Title: PSD95 proximity labelling (BioID) in cultured mouse cortical neurons compared with a luciferase-BioID control

PSD95 (Dlg4) is the main scaffold protein of the excitatory postsynaptic density and anchors glutamate receptors and signalling proteins through its PDZ domains. Here it was fused to a promiscuous biotin ligase and expressed in cultured mouse cortical neurons, so that proteins near it were biotinylated. Biotinylated proteins were captured on streptavidin beads and compared by TMT-labelled mass spectrometry with captures from neurons expressing a luciferase-biotin ligase fusion, which marks nonspecific background.

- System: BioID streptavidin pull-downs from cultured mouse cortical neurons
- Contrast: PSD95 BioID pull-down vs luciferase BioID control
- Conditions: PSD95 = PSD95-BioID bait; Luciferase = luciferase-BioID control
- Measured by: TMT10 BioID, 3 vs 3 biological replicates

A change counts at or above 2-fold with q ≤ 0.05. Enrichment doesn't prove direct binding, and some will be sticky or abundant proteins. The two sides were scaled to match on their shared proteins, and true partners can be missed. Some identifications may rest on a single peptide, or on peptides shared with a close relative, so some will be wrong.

Of 904 proteins compared, 43 were enriched.

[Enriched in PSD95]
- Disks large homolog 4 (Dlg4) [5-fold, 3/3 agree]
- Protein shisa-9 (Shisa9) [4.6-fold, 3/3 agree]
- Glutamate receptor ionotropic, NMDA 2B (Grin2b) [3.7-fold, 3/3 agree]
- Voltage-dependent calcium channel gamma-2 subunit (Cacng2) [3.3-fold, 3/3 agree]
- Disks large-associated protein 1 (Dlgap1) [3.3-fold, 3/3 agree]
- Vang-like protein 2 (Vangl2) [3.2-fold, 3/3 agree]
- Glutamate receptor ionotropic, NMDA 1 (Grin1) [3.2-fold, 3/3 agree]
- Ras/Rap GTPase-activating protein SynGAP (Syngap1) [3.1-fold, 3/3 agree]
- FERM and PDZ domain-containing protein 4 (Frmpd4) [3.1-fold, 3/3 agree]
- Brain-enriched guanylate kinase-associated protein (Begain) [3.1-fold, 3/3 agree]
- Leucine-rich repeat-containing protein 7 (Lrrc7) [3.1-fold, 3/3 agree]
- Disks large-associated protein 2 (Dlgap2) [3-fold, 3/3 agree]
- Glutamate receptor 2 (Gria2) [2.9-fold, 3/3 agree]
- Major intrinsically disordered Notch2-binding receptor 1 (Minar1) [2.9-fold, 3/3 agree]
- Disks large homolog 3 (Dlg3) [2.9-fold, 3/3 agree]
- SH3 and multiple ankyrin repeat domains protein 2 (Shank2) [2.9-fold, 3/3 agree]
- BAR/IMD domain-containing adapter protein 2 (Baiap2) [2.9-fold, 3/3 agree]
- Disks large homolog 1 (Dlg1) [2.8-fold, 3/3 agree]
- Disks large-associated protein 3 (Dlgap3) [2.8-fold, 3/3 agree]
- Ankyrin repeat and sterile alpha motif domain-containing protein 1B (Anks1b) [2.7-fold, 3/3 agree]
- Disks large homolog 2 (Dlg2) [2.7-fold, 3/3 agree]
- Citron Rho-interacting kinase (Cit) [2.7-fold, 3/3 agree]
- SH3 and multiple ankyrin repeat domains protein 1 (Shank1) [2.7-fold, 3/3 agree]
- Gamma-aminobutyric acid receptor subunit alpha-1 (Gabra1) [2.6-fold, 3/3 agree]
- SH3 and multiple ankyrin repeat domains protein 3 (Shank3) [2.6-fold, 3/3 agree]
- Phospholipid phosphatase-related protein type 4 (Plppr4) [2.6-fold, 3/3 agree]
- IQ motif and SEC7 domain-containing protein 1 (Iqsec1) [2.6-fold, 3/3 agree]
- Glutamate receptor ionotropic, NMDA 2A (Grin2a) [2.5-fold, 3/3 agree]
- SLIT and NTRK-like protein 5 (Slitrk5) [2.5-fold, 3/3 agree]
- IQ motif and SEC7 domain-containing protein 2 (Iqsec2) [2.5-fold, 3/3 agree]
- Disks large-associated protein 4 (Dlgap4) [2.4-fold, 3/3 agree]
- Prickle-like protein 2 (Prickle2) [2.2-fold, 3/3 agree]
- Leucine zipper putative tumor suppressor 3 (Lzts3) [2.2-fold, 3/3 agree]
- Immunoglobulin-like domain-containing receptor 2 (Ildr2) [2.2-fold, 3/3 agree]
- Glutamate receptor 3 (Gria3) [2.2-fold, 3/3 agree]
- Signal-induced proliferation-associated 1-like protein 2 (Sipa1l2) [2.2-fold, 3/3 agree]
- Protein enabled homolog (Enah) [2.1-fold, 3/3 agree]
- Ubiquitin carboxyl-terminal hydrolase CYLD (Cyld) [2.1-fold, 3/3 agree]
- Connector enhancer of kinase suppressor of ras 2 (Cnksr2) [2.1-fold, 3/3 agree]
- Adhesion G protein-coupled receptor B1 (Adgrb1) [2.1-fold, 3/3 agree]
- Cyclin-dependent kinase-like 5 (Cdkl5) [2.1-fold, 3/3 agree]
- Tight junction protein 2 (Tjp2) [2-fold, 3/3 agree]
- Leucine-rich repeat-containing protein 4B (Lrrc4b) [2-fold, 3/3 agree]

The enriched proteins form a recognisable postsynaptic density: NMDA receptor subunits (Grin1, Grin2a, Grin2b), AMPA receptor Gria2 with its auxiliary subunits Cacng2 and Shisa9, the Dlgap and Shank scaffold families, and SynGAP. Other membrane-associated guanylate kinases (Dlg1, Dlg2, Dlg3) also appear, as expected from their shared binding partners. Proximity labelling reports neighbours within a few nanometres, not necessarily direct binding.